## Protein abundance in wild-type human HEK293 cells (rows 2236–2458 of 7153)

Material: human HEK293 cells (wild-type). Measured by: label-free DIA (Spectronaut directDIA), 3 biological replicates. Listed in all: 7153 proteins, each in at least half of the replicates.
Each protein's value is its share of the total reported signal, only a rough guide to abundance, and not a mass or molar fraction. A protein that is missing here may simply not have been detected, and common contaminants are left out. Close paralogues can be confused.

| Rank | Gene name | Accession | Protein name | Share (ppm) |
| --- | --- | --- | --- | --- |
| 2236 | KHDRBS3 | O75525 | KH domain-containing, RNA-binding, signal transduction-associated protein 3 | 55 |
| 2237 | SGPL1 | O95470 | Sphingosine-1-phosphate lyase 1 | 55 |
| 2238 | CLK3 | P49761 | Dual specificity protein kinase CLK3 | 55 |
| 2239 | NELFE | P18615 | Negative elongation factor E | 55 |
| 2240 | RAC1 | P63000 | Ras-related C3 botulinum toxin substrate 1 | 55 |
| 2241 | UBE2C | O00762 | Ubiquitin-conjugating enzyme E2 C | 55 |
| 2242 | SNX2 | O60749 | Sorting nexin-2 | 55 |
| 2243 | PPP3CA | Q08209 | Protein phosphatase 3 catalytic subunit alpha | 55 |
| 2244 | PKN2 | Q16513 | Serine/threonine-protein kinase N2 | 55 |
| 2245 | HMG20A | Q9NP66 | High mobility group protein 20A | 55 |
| 2246 | ANXA3 | P12429 | Annexin A3 | 55 |
| 2247 | ESYT2 | A0FGR8 | Extended synaptotagmin-2 | 55 |
| 2248 | MRPS33 | Q9Y291 | Small ribosomal subunit protein mS33 | 55 |
| 2249 | PTPRF | P10586 | Receptor-type tyrosine-protein phosphatase F | 55 |
| 2250 | MRRF | Q96E11 | Ribosome-recycling factor, mitochondrial | 55 |
| 2251 | RDH11 | Q8TC12 | Retinol dehydrogenase 11 | 55 |
| 2252 | CBS | P35520 | Cystathionine beta-synthase | 54 |
| 2253 | ADAM10 | O14672 | Disintegrin and metalloproteinase domain-containing protein 10 | 54 |
| 2254 | MPP1 | Q00013 | 55 kDa erythrocyte membrane protein | 54 |
| 2255 | FDX1 | P10109 | Adrenodoxin, mitochondrial | 54 |
| 2256 | KIF23 | Q02241 | Kinesin-like protein KIF23 | 54 |
| 2257 | MAGED2 | Q9UNF1 | Melanoma-associated antigen D2 | 54 |
| 2258 | CPSF4 | O95639 | Cleavage and polyadenylation specificity factor subunit 4 | 54 |
| 2259 | ANK2 | Q01484 | Ankyrin-2 | 54 |
| 2260 | CHMP2B | Q9UQN3 | Charged multivesicular body protein 2b | 54 |
| 2261 | ADI1 | Q9BV57 | Acireductone dioxygenase | 54 |
| 2262 | ZMYM2 | Q9UBW7 | Zinc finger MYM-type protein 2 | 54 |
| 2263 | WDR74 | Q6RFH5 | WD repeat-containing protein 74 | 54 |
| 2264 | SNAP29 | O95721 | Synaptosomal-associated protein 29 | 54 |
| 2265 | RBBP6 | Q7Z6E9 | E3 ubiquitin-protein ligase RBBP6 | 54 |
| 2266 | LYRM2 | Q9NU23 | LYR motif-containing protein 2 | 54 |
| 2267 | ATP6V1C1 | P21283 | V-type proton ATPase subunit C 1 | 54 |
| 2268 | RPS6KA3 | P51812 | Ribosomal protein S6 kinase alpha-3 | 54 |
| 2269 | NFU1 | Q9UMS0 | NFU1 iron-sulfur cluster scaffold homolog, mitochondrial | 54 |
| 2270 | PAWR | Q96IZ0 | PRKC apoptosis WT1 regulator protein | 54 |
| 2271 | ARHGEF7 | Q14155 | Rho guanine nucleotide exchange factor 7 | 54 |
| 2272 | HTATSF1 | O43719 | 17S U2 SnRNP complex component HTATSF1 | 54 |
| 2273 | S100A13 | Q99584 | Protein S100-A13 | 54 |
| 2274 | NFS1 | Q9Y697 | Cysteine desulfurase | 54 |
| 2275 | TPBG | Q13641 | Trophoblast glycoprotein | 54 |
| 2276 | PUM1 | Q14671 | Pumilio homolog 1 | 54 |
| 2277 | EMC6 | Q9BV81 | ER membrane protein complex subunit 6 | 54 |
| 2278 | ERGIC3 | Q9Y282 | Endoplasmic reticulum-Golgi intermediate compartment protein 3 | 54 |
| 2279 | PRPS2 | P11908 | Ribose-phosphate pyrophosphokinase 2 | 54 |
| 2280 | TBCE | Q15813 | Tubulin-specific chaperone E | 54 |
| 2281 | MRPS35 | P82673 | Small ribosomal subunit protein mS35 | 54 |
| 2282 | STEAP3 | Q658P3 | Metalloreductase STEAP3 | 54 |
| 2283 | LMF2 | Q9BU23 | Lipase maturation factor 2 | 54 |
| 2284 | MFF | Q9GZY8 | Mitochondrial fission factor | 54 |
| 2285 | ELAVL2 | Q12926 | ELAV-like protein 2 | 54 |
| 2286 | NOL6 | Q9H6R4 | Nucleolar protein 6 | 54 |
| 2287 | DMAP1 | Q9NPF5 | DNA methyltransferase 1-associated protein 1 | 54 |
| 2288 | CHMP1A | Q9HD42 | Charged multivesicular body protein 1a | 54 |
| 2289 | ATP6AP1 | Q15904 | V-type proton ATPase subunit S1 | 53 |
| 2290 | NDUFB8 | O95169 | NADH dehydrogenase [ubiquinone] 1 beta subcomplex subunit 8, mitochondrial | 53 |
| 2291 | TAB1 | Q15750 | TGF-beta-activated kinase 1 and MAP3K7-binding protein 1 | 53 |
| 2292 | SGTB | Q96EQ0 | Small glutamine-rich tetratricopeptide repeat-containing protein beta | 53 |
| 2293 | FXN | Q16595 | Frataxin, mitochondrial | 53 |
| 2294 | HPCAL1 | P37235 | Hippocalcin-like protein 1 | 53 |
| 2295 | EXOSC7 | Q15024 | Exosome complex component RRP42 | 53 |
| 2296 | SEC23IP | Q9Y6Y8 | SEC23-interacting protein | 53 |
| 2297 | ABCF2 | Q9UG63 | ATP-binding cassette sub-family F member 2 | 53 |
| 2298 | SLC27A4 | Q6P1M0 | Long-chain fatty acid transport protein 4 | 53 |
| 2299 | NUP188 | Q5SRE5 | Nucleoporin NUP188 | 53 |
| 2300 | CCDC134 | Q9H6E4 | Coiled-coil domain-containing protein 134 | 53 |
| 2301 | SLC25A12 | O75746 | Electrogenic aspartate/glutamate antiporter SLC25A12, mitochondrial | 53 |
| 2302 | NBN | O60934 | Nibrin | 53 |
| 2303 | CCNY | Q8ND76 | Cyclin-Y | 53 |
| 2304 | PRPF38B | Q5VTL8 | Pre-mRNA-splicing factor 38B | 53 |
| 2305 | GTSE1 | Q9NYZ3 | G2 and S phase-expressed protein 1 | 53 |
| 2306 | SLC39A10 | Q9ULF5 | Zinc transporter ZIP10 | 53 |
| 2307 | MAK16 | Q9BXY0 | Protein MAK16 homolog | 53 |
| 2308 | ASPSCR1 | Q9BZE9 | Tether containing UBX domain for GLUT4 | 53 |
| 2309 | LARP7 | Q4G0J3 | La-related protein 7 | 53 |
| 2310 | CHP1 | Q99653 | Calcineurin B homologous protein 1 | 53 |
| 2311 | GNG10 | P50151 | Guanine nucleotide-binding protein G(I)/G(S)/G(O) subunit gamma-10 | 53 |
| 2312 | BPNT2 | Q9NX62 | Golgi-resident adenosine 3',5'-bisphosphate 3'-phosphatase | 53 |
| 2313 | POGLUT2 | Q6UW63 | Protein O-glucosyltransferase 2 | 53 |
| 2314 | GORASP2 | Q9H8Y8 | Golgi reassembly-stacking protein 2 | 53 |
| 2315 | UFC1 | Q9Y3C8 | Ubiquitin-fold modifier-conjugating enzyme 1 | 53 |
| 2316 | TMEM126A | Q9H061 | Transmembrane protein 126A | 53 |
| 2317 | IGBP1 | P78318 | Immunoglobulin-binding protein 1 | 53 |
| 2318 | PPP1CB | P62140 | Serine/threonine-protein phosphatase PP1-beta catalytic subunit | 53 |
| 2319 | GUK1 | Q16774 | Guanylate kinase | 53 |
| 2320 | QTRT1 | Q9BXR0 | Queuine tRNA-ribosyltransferase catalytic subunit 1 | 53 |
| 2321 | CCDC86 | Q9H6F5 | Coiled-coil domain-containing protein 86 | 52 |
| 2322 | NDUFAF7 | Q7L592 | Protein arginine methyltransferase NDUFAF7, mitochondrial | 52 |
| 2323 | LARP4B | Q92615 | La-related protein 4B | 52 |
| 2324 | PI4KA | P42356 | Phosphatidylinositol 4-kinase alpha | 52 |
| 2325 | BCKDHA | P12694 | 2-oxoisovalerate dehydrogenase subunit alpha, mitochondrial | 52 |
| 2326 | CHD7 | Q9P2D1 | Chromodomain-helicase-DNA-binding protein 7 | 52 |
| 2327 | UBE2O | Q9C0C9 | (E3-independent) E2 ubiquitin-conjugating enzyme | 52 |
| 2328 | EDC3 | Q96F86 | Enhancer of mRNA-decapping protein 3 | 52 |
| 2329 | ARHGEF2 | Q92974 | Rho guanine nucleotide exchange factor 2 | 52 |
| 2330 | NDC80 | O14777 | Kinetochore protein NDC80 homolog | 52 |
| 2331 | EHD4 | Q9H223 | EH domain-containing protein 4 | 52 |
| 2332 | UBE2E2 | Q96LR5 | Ubiquitin-conjugating enzyme E2 E2 | 52 |
| 2333 | H1-0 | P07305 | Histone H1.0 | 52 |
| 2334 | ARPC2 | O15144 | Actin-related protein 2/3 complex subunit 2 | 52 |
| 2335 | ROCK1 | Q13464 | Rho-associated protein kinase 1 | 52 |
| 2336 | ABT1 | Q9ULW3 | Activator of basal transcription 1 | 52 |
| 2337 | ECHDC1 | Q9NTX5 | Ethylmalonyl-CoA decarboxylase | 52 |
| 2338 | CZIB | Q9NWV4 | CXXC motif containing zinc binding protein | 52 |
| 2339 | MAD1L1 | Q9Y6D9 | Mitotic spindle assembly checkpoint protein MAD1 | 52 |
| 2340 | GAA | P10253 | Lysosomal alpha-glucosidase | 52 |
| 2341 | SLFN11 | Q7Z7L1 | Schlafen family member 11 | 52 |
| 2342 | ITGA6 | P23229 | Integrin alpha-6 | 52 |
| 2343 | KDM3A | Q9Y4C1 | Lysine-specific demethylase 3A | 52 |
| 2344 | CFL2 | Q9Y281 | Cofilin-2 | 52 |
| 2345 | COQ7 | Q99807 | NADPH-dependent 3-demethoxyubiquinone 3-hydroxylase, mitochondrial | 52 |
| 2346 | ACOX1 | Q15067 | Peroxisomal acyl-coenzyme A oxidase 1 | 52 |
| 2347 | CDK16 | Q00536 | Cyclin-dependent kinase 16 | 52 |
| 2348 | MRPL27 | Q9P0M9 | Large ribosomal subunit protein bL27m | 51 |
| 2349 | ECD | O95905 | Protein ecdysoneless homolog | 51 |
| 2350 | HS1BP3 | Q53T59 | HCLS1-binding protein 3 | 51 |
| 2351 | NELFCD | Q8IXH7 | Negative elongation factor C/D | 51 |
| 2352 | WASF2 | Q9Y6W5 | Actin-binding protein WASF2 | 51 |
| 2353 | CNNM3 | Q8NE01 | Metal transporter CNNM3 | 51 |
| 2354 | ENO2 | P09104 | Gamma-enolase | 51 |
| 2355 | STRBP | Q96SI9 | Spermatid perinuclear RNA-binding protein | 51 |
| 2356 | ANKLE2 | Q86XL3 | Ankyrin repeat and LEM domain-containing protein 2 | 51 |
| 2357 | RABL3 | Q5HYI8 | Rab-like protein 3 | 51 |
| 2358 | BAG3 | O95817 | BAG family molecular chaperone regulator 3 | 51 |
| 2359 | GET4 | Q7L5D6 | Golgi to ER traffic protein 4 homolog | 51 |
| 2360 | SCCPDH | Q8NBX0 | Saccharopine dehydrogenase-like oxidoreductase | 51 |
| 2361 | HINT2 | Q9BX68 | Adenosine 5'-monophosphoramidase HINT2 | 51 |
| 2362 | VWA8 | A3KMH1 | von Willebrand factor A domain-containing protein 8 | 51 |
| 2363 | ELOA | Q14241 | Elongin-A | 51 |
| 2364 | SULT1A1 | P50225 | Sulfotransferase 1A1 | 51 |
| 2365 | DPF2 | Q92785 | Zinc finger protein ubi-d4 | 51 |
| 2366 | GADD45GIP1 | Q8TAE8 | Large ribosomal subunit protein mL64 | 51 |
| 2367 | DHFR | P00374 | Dihydrofolate reductase | 51 |
| 2368 | MRPS5 | P82675 | Small ribosomal subunit protein uS5m | 51 |
| 2369 | WTAP | Q15007 | Pre-mRNA-splicing regulator WTAP | 51 |
| 2370 | FASTKD2 | Q9NYY8 | FAST kinase domain-containing protein 2, mitochondrial | 51 |
| 2371 | FTO | Q9C0B1 | Alpha-ketoglutarate-dependent dioxygenase FTO | 51 |
| 2372 | IMPDH1 | P20839 | Inosine-5'-monophosphate dehydrogenase 1 | 51 |
| 2373 | RPA2 | P15927 | Replication protein A 32 kDa subunit | 51 |
| 2374 | NCAPG | Q9BPX3 | Condensin complex subunit 3 | 51 |
| 2375 | MAIP1 | Q8WWC4 | m-AAA protease-interacting protein 1, mitochondrial | 51 |
| 2376 | EFCAB14 | O75071 | EF-hand calcium-binding domain-containing protein 14 | 51 |
| 2377 | ESPL1 | Q14674 | Separin | 51 |
| 2378 | REPS1 | Q96D71 | RalBP1-associated Eps domain-containing protein 1 | 51 |
| 2379 | TNPO3 | Q9Y5L0 | Transportin-3 | 51 |
| 2380 | MRPS24 | Q96EL2 | Small ribosomal subunit protein uS3m | 51 |
| 2381 | RRP8 | O43159 | Ribosomal RNA-processing protein 8 | 50 |
| 2382 | BRD2 | P25440 | Bromodomain-containing protein 2 | 50 |
| 2383 | TEX10 | Q9NXF1 | Testis-expressed protein 10 | 50 |
| 2384 | SMIM20 | Q8N5G0 | Small integral membrane protein 20 | 50 |
| 2385 | TASOR | Q9UK61 | Protein TASOR | 50 |
| 2386 | KLC1 | Q07866 | Kinesin light chain 1 | 50 |
| 2387 | UBE2Z | Q9H832 | Ubiquitin-conjugating enzyme E2 Z | 50 |
| 2388 | ITGA5 | P08648 | Integrin alpha-5 | 50 |
| 2389 | IRAK4 | Q9NWZ3 | Interleukin-1 receptor-associated kinase 4 | 50 |
| 2390 | DHX33 | Q9H6R0 | ATP-dependent RNA helicase DHX33 | 50 |
| 2391 | CD109 | Q6YHK3 | CD109 antigen | 50 |
| 2392 | UCK2 | Q9BZX2 | Uridine-cytidine kinase 2 | 50 |
| 2393 | PIH1D1 | Q9NWS0 | PIH1 domain-containing protein 1 | 50 |
| 2394 | PAK1IP1 | Q9NWT1 | p21-activated protein kinase-interacting protein 1 | 50 |
| 2395 | MCU | Q8NE86 | Calcium uniporter protein, mitochondrial | 50 |
| 2396 | ARHGAP17 | Q68EM7 | Rho GTPase-activating protein 17 | 50 |
| 2397 | RBBP5 | Q15291 | Retinoblastoma-binding protein 5 | 50 |
| 2398 | BRK1 | Q8WUW1 | Protein BRICK1 | 50 |
| 2399 | FMC1 | Q96HJ9 | Protein FMC1 homolog | 50 |
| 2400 | UBL5 | Q9BZL1 | Ubiquitin-like protein 5 | 50 |
| 2401 | POLD1 | P28340 | DNA polymerase delta catalytic subunit | 50 |
| 2402 | LARP4 | Q71RC2 | La-related protein 4 | 50 |
| 2403 | GCA | P28676 | Grancalcin | 50 |
| 2404 | CCDC59 | Q9P031 | Thyroid transcription factor 1-associated protein 26 | 50 |
| 2405 | MRPL28 | Q13084 | Large ribosomal subunit protein bL28m | 50 |
| 2406 | LPCAT2 | Q7L5N7 | Lysophosphatidylcholine acyltransferase 2 | 50 |
| 2407 | UBLCP1 | Q8WVY7 | Ubiquitin-like domain-containing CTD phosphatase 1 | 50 |
| 2408 | GTF3C5 | Q9Y5Q8 | General transcription factor 3C polypeptide 5 | 50 |
| 2409 | BCKDK | O14874 | Branched-chain alpha-ketoacid dehydrogenase kinase | 50 |
| 2410 | CWF19L1 | Q69YN2 | CWF19-like protein 1 | 50 |
| 2411 | JAGN1 | Q8N5M9 | Protein jagunal homolog 1 | 50 |
| 2412 | ENPP1 | P22413 | Ectonucleotide pyrophosphatase/phosphodiesterase family member 1 | 50 |
| 2413 | GSTM2 | P28161 | Glutathione S-transferase Mu 2 | 50 |
| 2414 | STX8 | Q9UNK0 | Syntaxin-8 | 50 |
| 2415 | MCMBP | Q9BTE3 | Mini-chromosome maintenance complex-binding protein | 50 |
| 2416 | DLG1 | Q12959 | Disks large homolog 1 | 50 |
| 2417 | MRPS30 | Q9NP92 | Large ribosomal subunit protein mL65 | 50 |
| 2418 | PRRC2B | Q5JSZ5 | Protein PRRC2B | 50 |
| 2419 | LRBA | P50851 | Lipopolysaccharide-responsive and beige-like anchor protein | 50 |
| 2420 | SP100 | P23497 | Nuclear autoantigen Sp-100 | 50 |
| 2421 | TPX2 | Q9ULW0 | Targeting protein for Xklp2 | 50 |
| 2422 | LZIC | Q8WZA0 | Protein LZIC | 50 |
| 2423 | ATPAF1 | Q5TC12 | ATP synthase mitochondrial F1 complex assembly factor 1 | 50 |
| 2424 | MAP2K2 | P36507 | Dual specificity mitogen-activated protein kinase kinase 2 | 50 |
| 2425 | CPT2 | P23786 | Carnitine O-palmitoyltransferase 2, mitochondrial | 50 |
| 2426 | SRPRA | P08240 | Signal recognition particle receptor subunit alpha | 49 |
| 2427 | MRPL32 | Q9BYC8 | Large ribosomal subunit protein bL32m | 49 |
| 2428 | CDC40 | O60508 | Pre-mRNA-processing factor 17 | 49 |
| 2429 | PDXDC1 | Q6P996 | Pyridoxal-dependent decarboxylase domain-containing protein 1 | 49 |
| 2430 | NID1 | P14543 | Nidogen-1 | 49 |
| 2431 | KNOP1 | Q1ED39 | Lysine-rich nucleolar protein 1 | 49 |
| 2432 | PPP1R10 | Q96QC0 | Serine/threonine-protein phosphatase 1 regulatory subunit 10 | 49 |
| 2433 | NELFB | Q8WX92 | Negative elongation factor B | 49 |
| 2434 | SKIC3 | Q6PGP7 | Superkiller complex protein 3 | 49 |
| 2435 | INTS13 | Q9NVM9 | Integrator complex subunit 13 | 49 |
| 2436 | MAP7 | Q14244 | Ensconsin | 49 |
| 2437 | COPS7B | Q9H9Q2 | COP9 signalosome complex subunit 7b | 49 |
| 2438 | IER3IP1 | Q9Y5U9 | Immediate early response 3-interacting protein 1 | 49 |
| 2439 | DNAJC11 | Q9NVH1 | DnaJ homolog subfamily C member 11 | 49 |
| 2440 | TIMM10 | P62072 | Mitochondrial import inner membrane translocase subunit Tim10 | 49 |
| 2441 | NADK2 | Q4G0N4 | NAD kinase 2, mitochondrial | 49 |
| 2442 | SHTN1 | A0MZ66 | Shootin-1 | 49 |
| 2443 | TOR1AIP2 | Q8NFQ8 | Torsin-1A-interacting protein 2 | 49 |
| 2444 | SMN1 | Q16637 | Survival motor neuron protein | 49 |
| 2445 | ATP6V0A1 | Q93050 | V-type proton ATPase 116 kDa subunit a 1 | 49 |
| 2446 | LAMTOR5 | O43504 | Ragulator complex protein LAMTOR5 | 49 |
| 2447 | SNAPIN | O95295 | SNARE-associated protein Snapin | 49 |
| 2448 | DBT | P11182 | Lipoamide acyltransferase component of branched-chain alpha-keto acid dehydrogenase complex, mitochondrial | 49 |
| 2449 | MTFP1 | Q9UDX5 | Mitochondrial fission process protein 1 | 49 |
| 2450 | RAB2A | P61019 | Ras-related protein Rab-2A | 49 |
| 2451 | CNOT2 | Q9NZN8 | CCR4-NOT transcription complex subunit 2 | 49 |
| 2452 | TMEM205 | Q6UW68 | Transmembrane protein 205 | 49 |
| 2453 | TMEM167A | Q8TBQ9 | Protein kish-A | 49 |
| 2454 | BICD2 | Q8TD16 | Protein bicaudal D homolog 2 | 49 |
| 2455 | PYGB | P11216 | Glycogen phosphorylase, brain form | 49 |
| 2456 | CAST | P20810 | Calpastatin | 49 |
| 2457 | POFUT1 | Q9H488 | GDP-fucose protein O-fucosyltransferase 1 | 48 |
| 2458 | POLR1E | Q9GZS1 | DNA-directed RNA polymerase I subunit RPA49 | 48 |